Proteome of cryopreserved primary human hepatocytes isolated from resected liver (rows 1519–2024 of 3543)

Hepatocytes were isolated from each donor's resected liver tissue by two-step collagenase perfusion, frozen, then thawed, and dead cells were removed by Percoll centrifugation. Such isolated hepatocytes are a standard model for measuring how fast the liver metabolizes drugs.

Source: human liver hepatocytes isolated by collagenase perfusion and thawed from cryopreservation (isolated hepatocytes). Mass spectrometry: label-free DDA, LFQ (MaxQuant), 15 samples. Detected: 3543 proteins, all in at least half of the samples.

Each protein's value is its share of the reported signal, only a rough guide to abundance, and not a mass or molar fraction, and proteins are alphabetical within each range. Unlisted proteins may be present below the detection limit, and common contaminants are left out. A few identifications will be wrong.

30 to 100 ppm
gene	name
ABCB1	ATP-dependent translocase ABCB1
ABCB10	ATP-binding cassette sub-family B member 10, mitochondrial
ABCB7	Iron-sulfur clusters transporter ABCB7, mitochondrial
ABHD16A	Phosphatidylserine lipase ABHD16A
ACAD10	Acyl-CoA dehydrogenase family member 10
ACMSD	2-amino-3-carboxymuconate-6-semialdehyde decarboxylase
ACOT2	Acyl-coenzyme A thioesterase 2, mitochondrial
ACOT9	Acyl-coenzyme A thioesterase 9, mitochondrial
ACP1	Low molecular weight phosphotyrosine protein phosphatase
ACP2	Lysosomal acid phosphatase
ACSL3	Fatty acid CoA ligase Acsl3
ADRM1	Proteasomal ubiquitin receptor ADRM1
ADSL	Adenylosuccinate lyase
ADSS1	Adenylosuccinate synthetase isozyme 1
AFDN	Afadin
AGK	Acylglycerol kinase, mitochondrial
AGPAT2	1-acyl-sn-glycerol-3-phosphate acyltransferase beta
AGPAT3	1-acyl-sn-glycerol-3-phosphate acyltransferase gamma
AGPS	Alkyldihydroxyacetonephosphate synthase, peroxisomal
AKAP1	A-kinase anchor protein 1, mitochondrial
ALG2	Alpha-1,3/1,6-mannosyltransferase ALG2
ALG5	Dolichyl-phosphate beta-glucosyltransferase
ALYREF	THO complex subunit 4
AMPD2	AMP deaminase 2
ANKFY1	Rabankyrin-5
ANXA11	Annexin A11
AP3D1	AP-3 complex subunit delta-1
API5	Apoptosis inhibitor 5
APOA2	Apolipoprotein A-II
APOD	Apolipoprotein D
APOOL	MICOS complex subunit MIC27
ARHGEF10L	Rho guanine nucleotide exchange factor 10-like protein
ARL6IP5	PRA1 family protein 3
ARL8A	ADP-ribosylation factor-like protein 8A
ARPC1B	Actin-related protein 2/3 complex subunit 1B
ARSA	Arylsulfatase A
ARSD	Arylsulfatase D
AS3MT	Arsenite methyltransferase
ATAD1	Outer mitochondrial transmembrane helix translocase
ATOX1	Copper transport protein ATOX1
ATP6V1B2	V-type proton ATPase subunit B, brain isoform
ATPAF2	ATP synthase mitochondrial F1 complex assembly factor 2
AUH	Methylglutaconyl-CoA hydratase, mitochondrial
BAG2	BAG family molecular chaperone regulator 2
BAG6	Large proline-rich protein BAG6
BCAP29	B-cell receptor-associated protein 29
BIN1	Myc box-dependent-interacting protein 1
BUB3	Mitotic checkpoint protein BUB3
C11orf68	UPF0696 protein C11orf68
C4BPA	C4b-binding protein alpha chain
CACYBP	Calcyclin-binding protein
CAPN2	Calpain-2 catalytic subunit
CARS1	Cysteine--tRNA ligase, cytoplasmic
CCAR2	Cell cycle and apoptosis regulator protein 2
CD14	Monocyte differentiation antigen CD14
CDC37	Hsp90 co-chaperone Cdc37
CDH1	Cadherin-1
CDS2	Phosphatidate cytidylyltransferase 2
CENPF	Centromere protein F
CHCHD4	Mitochondrial intermembrane space import and assembly protein 40
CHID1	Chitinase domain-containing protein 1
CLMN	Calmin
CNN3	Calponin-3
COPS2	COP9 signalosome complex subunit 2
COPS4	COP9 signalosome complex subunit 4
COQ6	Ubiquinone biosynthesis monooxygenase COQ6, mitochondrial
COQ8A	Atypical kinase COQ8A, mitochondrial
COX7A2L	Cytochrome c oxidase subunit 7A2-like, mitochondrial
COX7C	Cytochrome c oxidase subunit 7C, mitochondrial
CPSF7	Cleavage and polyadenylation specificity factor subunit 7
CRK	Adapter molecule crk
CROT	Peroxisomal carnitine O-octanoyltransferase
CRYM	Ketimine reductase mu-crystallin
CSDE1	Cold shock domain-containing protein E1
CTBP1	C-terminal-binding protein 1
CUL3	Cullin-3
CUL4A	Cullin-4A
CYFIP1	Cytoplasmic FMR1-interacting protein 1
CYP4F12	Cytochrome P450 4F12
CYP4V2	Cytochrome P450 4V2
D2HGDH	D-2-hydroxyglutarate dehydrogenase, mitochondrial
DARS2	Aspartate--tRNA ligase, mitochondrial
DCAF11	DDB1- and CUL4-associated factor 11
DDAH2	Putative hydrolase DDAH2
DDC	Aromatic-L-amino-acid decarboxylase
DDX46	Probable ATP-dependent RNA helicase DDX46
DDX5	Probable ATP-dependent RNA helicase DDX5
DERA	Deoxyribose-phosphate aldolase
DERL1	Derlin-1
DHRS2	Dehydrogenase/reductase SDR family member 2, mitochondrial
DHRS7B	Dehydrogenase/reductase SDR family member 7B
DNAJA3	DnaJ homolog subfamily A member 3, mitochondrial
DNAJB1	DnaJ homolog subfamily B member 1
DNAJC25	DnaJ homolog subfamily C member 25
DNAJC3	DnaJ homolog subfamily C member 3
DPP7	Dipeptidyl peptidase 2
DPP9	Dipeptidyl peptidase 9
DSTN	Destrin
DUSP23	Dual specificity protein phosphatase 23
EARS2	Nondiscriminating glutamyl-tRNA synthetase EARS2, mitochondrial
EEFSEC	Selenocysteine-specific elongation factor
EIF2B4	Translation initiation factor eIF2B subunit delta
EIF3G	Eukaryotic translation initiation factor 3 subunit G
EIF3H	Eukaryotic translation initiation factor 3 subunit H
EIF3I	Eukaryotic translation initiation factor 3 subunit I
EIF4E	Eukaryotic translation initiation factor 4E
ELOC	Elongin-C
EMC1	ER membrane protein complex subunit 1
EML2	Echinoderm microtubule-associated protein-like 2
ERH	Enhancer of rudimentary homolog
ETF1	Eukaryotic peptide chain release factor subunit 1
FARP1	FERM, ARHGEF and pleckstrin domain-containing protein 1
FBL	rRNA 2'-O-methyltransferase fibrillarin
FLII	Protein flightless-1 homolog
FLOT1	Flotillin-1
FNDC3A	Fibronectin type-III domain-containing protein 3A
FUBP3	Far upstream element-binding protein 3
G3BP1	Ras GTPase-activating protein-binding protein 1
GALK2	N-acetylgalactosamine kinase
GALNT2	Polypeptide N-acetylgalactosaminyltransferase 2
GCAT	2-amino-3-ketobutyrate coenzyme A ligase, mitochondrial
GCK	Hexokinase-4
GDI1	Rab GDP dissociation inhibitor alpha
GGACT	Gamma-glutamylaminecyclotransferase
GGCT	Gamma-glutamylcyclotransferase
GGT1/GGT3P/GGT2P	Glutathione hydrolase 1 proenzyme
GHDC	GH3 domain-containing protein
GJB1	Gap junction beta-1 protein
GLRX5	Glutaredoxin-related protein 5, mitochondrial
GNG12	Guanine nucleotide-binding protein G(I)/G(S)/G(O) subunit gamma-12
GNG5	Guanine nucleotide-binding protein G(I)/G(S)/G(O) subunit gamma-5
GORASP2	Golgi reassembly-stacking protein 2
GPS1	COP9 signalosome complex subunit 1
GSPT1	Eukaryotic peptide chain release factor GTP-binding subunit ERF3A
GSTM3	Glutathione S-transferase Mu 3
GYS1	Glycogen [starch] synthase, muscle
H2AZ2/H2AZ1	Histone H2A.V
HACD2	Very-long-chain (3R)-3-hydroxyacyl-CoA dehydratase 2
HARS1	Histidine--tRNA ligase, cytoplasmic
HDDC3	Guanosine-3',5'-bis(diphosphate) 3'-pyrophosphohydrolase MESH1
HM13	Signal peptide peptidase
HMGN5	High mobility group nucleosome-binding domain-containing protein 5
HMOX2	Heme oxygenase 2
HNRNPDL	Heterogeneous nuclear ribonucleoprotein D-like
HNRNPH2	Heterogeneous nuclear ribonucleoprotein H2
HNRNPH3	Heterogeneous nuclear ribonucleoprotein H3
HSD17B7	3-keto-steroid reductase/17-beta-hydroxysteroid dehydrogenase 7
HSD3B7	3 beta-hydroxysteroid dehydrogenase type 7
HSP90AB4P	Putative heat shock protein HSP 90-beta 4
HTRA2	Serine protease HTRA2, mitochondrial
HYDIN	Hydrocephalus-inducing protein homolog
IDE	Insulin-degrading enzyme
IDH3B	Isocitrate dehydrogenase [NAD] subunit beta, mitochondrial
IPO9	Importin-9
ITPRID2	Protein ITPRID2
KIF5B	Kinesin-1 heavy chain
KPNA3	Importin subunit alpha-4
LAMTOR1	Ragulator complex protein LAMTOR1
LBR	Delta(14)-sterol reductase LBR
LDHB	L-lactate dehydrogenase B chain
LNPK	Endoplasmic reticulum junction formation protein lunapark
LPA	Apolipoprotein(a)
LPP	Lipoma-preferred partner
LRRC40	Leucine-rich repeat-containing protein 40
LSR	Lipolysis-stimulated lipoprotein receptor
LYPLA2	Acyl-protein thioesterase 2
MAGOHB/MAGOH	Protein mago nashi homolog 2
MAIP1	m-AAA protease-interacting protein 1, mitochondrial
MAN2A1	Alpha-mannosidase 2
MAN2C1	Alpha-mannosidase 2C1
MAVS	Mitochondrial antiviral-signaling protein
MBLAC2	Acyl-coenzyme A thioesterase MBLAC2
MCTS1	Malignant T-cell-amplified sequence 1
MFN2	Mitofusin-2
MGMT	Methylated-DNA--protein-cysteine methyltransferase
MIX23	Protein MIX23
MPDU1	Mannose-P-dolichol utilization defect 1 protein
MPDZ	Multiple PDZ domain protein
MPI	Mannose-6-phosphate isomerase
MSMO1	Methylsterol monooxygenase 1
MT-ND5	NADH-ubiquinone oxidoreductase chain 5
MTX1	Metaxin-1
MVP	Major vault protein
MYO6	Unconventional myosin-VI
NAGK	N-acetyl-D-glucosamine kinase
NAGLU	Alpha-N-acetylglucosaminidase
NAXD	ATP-dependent (S)-NAD(P)H-hydrate dehydratase
NDRG1	Protein NDRG1
NDUFA3	NADH dehydrogenase [ubiquinone] 1 alpha subcomplex subunit 3
NDUFB11	NADH dehydrogenase [ubiquinone] 1 beta subcomplex subunit 11, mitochondrial
NDUFB5	NADH dehydrogenase [ubiquinone] 1 beta subcomplex subunit 5, mitochondrial
NDUFC2/NDUFC2-KCTD14	NADH dehydrogenase [ubiquinone] 1 subunit C2
NDUFS6	NADH dehydrogenase [ubiquinone] iron-sulfur protein 6, mitochondrial
NFS1	Cysteine desulfurase
NPLOC4	Nuclear protein localization protein 4 homolog
NT5DC1	5'-nucleotidase domain-containing protein 1
NUDT16	U8 snoRNA-decapping enzyme
NUP210	Nuclear pore membrane glycoprotein 210
NUTF2	Nuclear transport factor 2
OAT	Ornithine aminotransferase, mitochondrial
ORM2	Alpha-1-acid glycoprotein 2
OS9	Protein OS-9
OXSM	3-oxoacyl-[acyl-carrier-protein] synthase, mitochondrial
P3H1	Prolyl 3-hydroxylase 1
PABPN1/BCL2L2	Polyadenylate-binding protein 2
PACSIN2	Protein kinase C and casein kinase substrate in neurons protein 2
PACSIN3	Protein kinase C and casein kinase substrate in neurons protein 3
PAXX	Protein PAXX
PCTP	Phosphatidylcholine transfer protein
PDLIM2	PDZ and LIM domain protein 2
PDXDC1	Pyridoxal-dependent decarboxylase domain-containing protein 1
PEX11B	Peroxisomal membrane protein 11B
PEX11G	Peroxisomal membrane protein 11C
PEX19/DCAF8	Peroxisomal biogenesis factor 19
PFAS	Phosphoribosylformylglycinamidine synthase
PITPNA	Phosphatidylinositol transfer protein alpha isoform
PLG	Plasminogen
PLIN2	Perilipin-2
PLIN3	Perilipin-3
PMM2	Phosphomannomutase 2
PPOX	Protoporphyrinogen oxidase
PPP2CB	Serine/threonine-protein phosphatase 2A catalytic subunit beta isoform
PPP5C	Serine/threonine-protein phosphatase 5
PPT1	Palmitoyl-protein thioesterase 1
PREB	Guanine nucleotide-exchange factor SEC12
PRMT5	Protein arginine N-methyltransferase 5
PRPS2	Ribose-phosphate pyrophosphokinase 2
PSMB10	Proteasome subunit beta type-10
PSMB9	Proteasome subunit beta type-9
PTDSS1	Phosphatidylserine synthase 1
PTGFRN	Prostaglandin F2 receptor negative regulator
PTGR3	Prostaglandin reductase 3
PTMA	Prothymosin alpha
QNG1	Queuosine 5'-phosphate N-glycosylase/hydrolase
RAB4A	Ras-related protein Rab-4A
RABGGTA	Geranylgeranyl transferase type-2 subunit alpha
RBM14	RNA-binding protein 14
RBM39	RNA-binding protein 39
RETREG3	Reticulophagy regulator 3
RHOC	Rho-related GTP-binding protein RhoC
RMDN1	Regulator of microtubule dynamics protein 1
RNF170	E3 ubiquitin-protein ligase RNF170
RPA1	Replication protein A 70 kDa DNA-binding subunit
RPS29	Small ribosomal subunit protein uS14
RSL1D1	Ribosomal L1 domain-containing protein 1
RSU1	Ras suppressor protein 1
RTRAF	RNA transcription, translation and transport factor protein
RUVBL2	RuvB-like 2
SAFB	Scaffold attachment factor B1
SBDS	Ribosome maturation protein SBDS
SCRIB	Protein scribble homolog
SCYL1	N-terminal kinase-like protein
SDR39U1	Epimerase family protein SDR39U1
SEC11C	Signal peptidase complex catalytic subunit SEC11C
SEC16A	Protein transport protein Sec16A
SEC23IP	SEC23-interacting protein
SEC24B	Protein transport protein Sec24B
SEL1L	Protein sel-1 homolog 1
SEPTIN11	Septin-11
SERPINB6	Serpin B6
SERPINH1	Serpin H1
SF1	Splicing factor 1
SF3A1	Splicing factor 3A subunit 1
SHFL	Shiftless antiviral inhibitor of ribosomal frameshifting protein
SHTN1	Shootin-1
SKP1	S-phase kinase-associated protein 1
SLC22A7	Solute carrier family 22 member 7
SLC25A22	Mitochondrial glutamate carrier 1
SLC27A3	Long-chain fatty acid transport protein 3
SLC66A2	Solute carrier family 66 member 2
SMAP	Small acidic protein
SMC3	Structural maintenance of chromosomes protein 3
SNRPB/SNRPN	Small nuclear ribonucleoprotein-associated proteins B and B'
SNRPD1	Small nuclear ribonucleoprotein Sm D1
SNRPD2	Small nuclear ribonucleoprotein Sm D2
SNRPE	Small nuclear ribonucleoprotein E
SNRPG/SNRPGP15	Small nuclear ribonucleoprotein G
SNX1	Sorting nexin-1
SNX3	Sorting nexin-3
SNX5	Sorting nexin-5
SORBS1	Sorbin and SH3 domain-containing protein 1
SPAG9	C-Jun-amino-terminal kinase-interacting protein 4
SRP54	Signal recognition particle subunit SRP54
SRRM2	Serine/arginine repetitive matrix protein 2
SRRT	Serrate RNA effector molecule homolog
SUMF2	Inactive C-alpha-formylglycine-generating enzyme 2
SYNE2	Nesprin-2
SYVN1	E3 ubiquitin-protein ligase synoviolin
TARDBP	TAR DNA-binding protein 43
TBC1D17	TBC1 domain family member 17
TBC1D24	TBC1 domain family member 24
TBRG4	FAST kinase domain-containing protein 4
TJP1	Tight junction protein 1
TM9SF2	Transmembrane 9 superfamily member 2
TMBIM6	Bax inhibitor 1
TMED1	Transmembrane emp24 domain-containing protein 1
TMEM120A	Transmembrane protein 120A
TMSB4X	Thymosin beta-4
TOMM40	Mitochondrial import receptor subunit TOM40 homolog
TOR1AIP2	Torsin-1A-interacting protein 2
TPD52L2	Tumor protein D54
TRAM1	Translocating chain-associated membrane protein 1
TRMT10C	tRNA methyltransferase 10 homolog C
TRMT112	Multifunctional methyltransferase subunit TRM112-like protein
TSPO	Translocator protein
TSTD1	Thiosulfate:glutathione sulfurtransferase
TWF1	Twinfilin-1
TXN2	Thioredoxin, mitochondrial
TXNDC17	Thioredoxin domain-containing protein 17
TXNL1	Thioredoxin-like protein 1
UBA5	Ubiquitin-like modifier-activating enzyme 5
UBA6	Ubiquitin-like modifier-activating enzyme 6
UBE2K	Ubiquitin-conjugating enzyme E2 K
UBE4A	Ubiquitin conjugation factor E4 A
UFSP2	Ufm1-specific protease 2
UGT1A3	UDP-glucuronosyltransferase 1A3
UPF2	Regulator of nonsense transcripts 2
VAV2	Guanine nucleotide exchange factor VAV2
VIM	Vimentin
VKORC1L1	Vitamin K epoxide reductase complex subunit 1-like protein 1
VPS4B	Vacuolar protein sorting-associated protein 4B
VTA1	Vacuolar protein sorting-associated protein VTA1 homolog
XPNPEP1	Xaa-Pro aminopeptidase 1
XPNPEP3	Xaa-Pro aminopeptidase 3
XPO7	Exportin-7
ZMPSTE24	CAAX prenyl protease 1 homolog

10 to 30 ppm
gene	protein name
ABCB8	Mitochondrial potassium channel ATP-binding subunit
ABCC3	ATP-binding cassette sub-family C member 3
ABHD6	Monoacylglycerol lipase ABHD6
ACBD4	Acyl-CoA-binding domain-containing protein 4
ACOT12	Acetyl-coenzyme A thioesterase
ACYP2	Acylphosphatase-2
AHCYL1	S-adenosylhomocysteine hydrolase-like protein 1
AMBP	Protein AMBP
ANP32B	Acidic leucine-rich nuclear phosphoprotein 32 family member B
AP2S1	AP-2 complex subunit sigma
APOH	Beta-2-glycoprotein 1
APOL3	Apolipoprotein L3
ARPC5L	Actin-related protein 2/3 complex subunit 5-like protein
ASCC3	Activating signal cointegrator 1 complex subunit 3
ATP6V1E1	V-type proton ATPase subunit E 1
BANF1	Barrier-to-autointegration factor
BAX	Apoptosis regulator BAX
BCLAF1	Bcl-2-associated transcription factor 1
BROX	BRO1 domain-containing protein BROX
C1S	Complement C1s subcomponent
CAB39	Calcium-binding protein 39
CARS2	Probable cysteine--tRNA ligase, mitochondrial
CASK	Peripheral plasma membrane protein CASK
CCDC90B	Coiled-coil domain-containing protein 90B, mitochondrial
CD81	CD81 antigen
CDV3	Protein CDV3 homolog
CFH	Complement factor H
CHMP2A	Charged multivesicular body protein 2a
CHMP5	Charged multivesicular body protein 5
CIRBP	Cold-inducible RNA-binding protein
COL18A1	Collagen alpha-1(XVIII) chain
CPSF6	Cleavage and polyadenylation specificity factor subunit 6
CRKL	Crk-like protein
CTSH	Pro-cathepsin H
CUL5	Cullin-5
CUX1	Homeobox protein cut-like 1
CYP2C18	Cytochrome P450 2C18
CZIB	CXXC motif containing zinc binding protein
DCPS	m7GpppX diphosphatase
DCUN1D1	DCN1-like protein 1
DDX6	Probable ATP-dependent RNA helicase DDX6
DEK	Protein DEK
DIAPH2	Protein diaphanous homolog 2
DKC1	H/ACA ribonucleoprotein complex subunit DKC1
DMD	Dystrophin
DRG1	Developmentally-regulated GTP-binding protein 1
DSG2	Desmoglein-2
DYNC1I2	Cytoplasmic dynein 1 intermediate chain 2
DYSF	Dysferlin
EIF1/EIF1B	Eukaryotic translation initiation factor 1
ELMOD2	ELMO domain-containing protein 2
EMD	Emerin
F12	Coagulation factor XII
FARSA	Phenylalanine--tRNA ligase alpha subunit
FCGRT	IgG receptor FcRn large subunit p51
FCSK	L-fucose kinase
FKBP1A	Peptidyl-prolyl cis-trans isomerase FKBP1A
FKBP8	Peptidyl-prolyl cis-trans isomerase FKBP8
FN3KRP	Ketosamine-3-kinase
FUS	RNA-binding protein FUS
GCHFR	GTP cyclohydrolase 1 feedback regulatory protein
GCLM	Glutamate--cysteine ligase regulatory subunit
GLG1	Golgi apparatus protein 1
GMFB	Glia maturation factor beta
GNA11	Guanine nucleotide-binding protein subunit alpha-11
GNAI3	Guanine nucleotide-binding protein G(i) subunit alpha-3
GNAS	Guanine nucleotide-binding protein G(s) subunit alpha isoforms short
GOLT1B	Vesicle transport protein GOT1B
GSDMD	Gasdermin-D
GSTT2B/GSTT2	Glutathione S-transferase theta-2B
GTF2I	General transcription factor II-I
GTPBP3	5-taurinomethyluridine-[tRNA] synthase subunit GTPB3, mitochondrial
H1-10	Histone H1.10
HECTD1	E3 ubiquitin-protein ligase HECTD1
HLA-B	HLA class I histocompatibility antigen, B alpha chain
HNRNPUL1	Heterogeneous nuclear ribonucleoprotein U-like protein 1
IDH3G	Isocitrate dehydrogenase [NAD] subunit gamma, mitochondrial
IGHA1	Immunoglobulin heavy constant alpha 1
INF2	Inverted formin-2
IPO7	Importin-7
IYD	Iodotyrosine deiodinase 1
KIAA1217	Sickle tail protein homolog
KIF13B	Kinesin-like protein KIF13B
KPNA1	Importin subunit alpha-5
MAPK1	Mitogen-activated protein kinase 1
MECR	Enoyl-[acyl-carrier-protein] reductase, mitochondrial
MICOS13	MICOS complex subunit MIC13
MIPEP	Mitochondrial intermediate peptidase
MRI1	Methylthioribose-1-phosphate isomerase
MT-ND4	NADH-ubiquinone oxidoreductase chain 4
MTPN	Myotrophin
MTREX	Exosome RNA helicase MTR4
MYBBP1A	Myb-binding protein 1A
NAP1L4	Nucleosome assembly protein 1-like 4
NARS2	Asparaginyl-tRNA synthetase
NASP	Nuclear autoantigenic sperm protein
NCKAP1	Nck-associated protein 1
NDUFB3	NADH dehydrogenase [ubiquinone] 1 beta subcomplex subunit 3
NDUFB7	NADH dehydrogenase [ubiquinone] 1 beta subcomplex subunit 7
NDUFV3	NADH dehydrogenase [ubiquinone] flavoprotein 3, mitochondrial
NFIC	Nuclear factor 1 C-type
NHLRC2	NHL repeat-containing protein 2
NLRX1	NLR family member X1
NME3	Nucleoside diphosphate kinase 3
NMRAL1	NmrA-like family domain-containing protein 1
NOC3L	Nucleolar complex protein 3 homolog
NUDT21	Cleavage and polyadenylation specificity factor subunit 5
OPA3	Optic atrophy 3 protein
PAFAH1B1	Platelet-activating factor acetylhydrolase IB subunit beta
PAK2	Serine/threonine-protein kinase PAK 2
PALMD	Palmdelphin
PARP9	Protein mono-ADP-ribosyltransferase PARP9
PARVA	Alpha-parvin
PDCD6	Programmed cell death protein 6
PDHX	Pyruvate dehydrogenase protein X component, mitochondrial
PEF1	Peflin
PEX14	Peroxisomal membrane protein PEX14
PLAA	Phospholipase A-2-activating protein
PNPLA6	Patatin-like phospholipase domain-containing protein 6
PPID	Peptidyl-prolyl cis-trans isomerase D
PPP2R2A	Serine/threonine-protein phosphatase 2A 55 kDa regulatory subunit B alpha isoform
PRPSAP2	Phosphoribosyl pyrophosphate synthase-associated protein 2
PTCD3	Small ribosomal subunit protein mS39
PUF60	Poly(U)-binding-splicing factor PUF60
PYM1	Partner of Y14 and mago
RAB21	Ras-related protein Rab-21
RAB5B	Ras-related protein Rab-5B
RALB	Ras-related protein Ral-B
RANGAP1	Ran GTPase-activating protein 1
RAP2C/RAP2A	Ras-related protein Rap-2c
RCC1	Regulator of chromosome condensation
RELA	Transcription factor p65
RHOT2	Mitochondrial Rho GTPase 2
RO60	RNA-binding protein RO60
RPL37	Large ribosomal subunit protein eL37
RPRD1B	Regulation of nuclear pre-mRNA domain-containing protein 1B
RPS4Y1	Small ribosomal subunit protein eS4, Y isoform 1
RUSF1	RUS family member 1
RUVBL1	RuvB-like 1
S100A9	Protein S100-A9
SARNP	SAP domain-containing ribonucleoprotein
SARS2	Serine--tRNA ligase, mitochondrial
SCO2	Protein SCO2 homolog, mitochondrial
SIAE	Sialate O-acetylesterase
SIRT3	NAD-dependent protein deacetylase sirtuin-3, mitochondrial
SIRT5	NAD-dependent protein deacylase sirtuin-5, mitochondrial
SLC16A1	Monocarboxylate transporter 1
SLC16A2	Monocarboxylate transporter 8
SLC22A9	Organic anion transporter 7
SLC39A7	Zinc transporter SLC39A7
SMC1A	Structural maintenance of chromosomes protein 1A
SNRPA	U1 small nuclear ribonucleoprotein A
SNRPA1	U2 small nuclear ribonucleoprotein A'
SNX9	Sorting nexin-9
SPCS1	Signal peptidase complex subunit 1
SQLE	Squalene monooxygenase
SRD5A2	3-oxo-5-alpha-steroid 4-dehydrogenase 2
SRP9	Signal recognition particle 9 kDa protein
STAT2	Signal transducer and activator of transcription 2
STAU1	Double-stranded RNA-binding protein Staufen homolog 1
STX18	Syntaxin-18
SUGT1	Protein SGT1 homolog
SULT1A2	Sulfotransferase 1A2
TFRC	Transferrin receptor protein 1
TIMM8B	Mitochondrial import inner membrane translocase subunit Tim8 B
TM9SF3	Transmembrane 9 superfamily member 3
TMEM258	Dolichyl-diphosphooligosaccharide--protein glycosyltransferase subunit TMEM258
TOMM22	Mitochondrial import receptor subunit TOM22 homolog
TOMM6	Mitochondrial import receptor subunit TOM6 homolog
TOR1AIP1	Torsin-1A-interacting protein 1
TP53RK	EKC/KEOPS complex subunit TP53RK
TSFM	Elongation factor Ts, mitochondrial
U2AF1	Splicing factor U2AF 35 kDa subunit
UROD	Uroporphyrinogen decarboxylase
USP7	Ubiquitin carboxyl-terminal hydrolase 7
VPS13A	Intermembrane lipid transfer protein VPS13A
VPS26A	Vacuolar protein sorting-associated protein 26A
VSNL1	Visinin-like protein 1
WDR44	WD repeat-containing protein 44
WIPI1	WD repeat domain phosphoinositide-interacting protein 1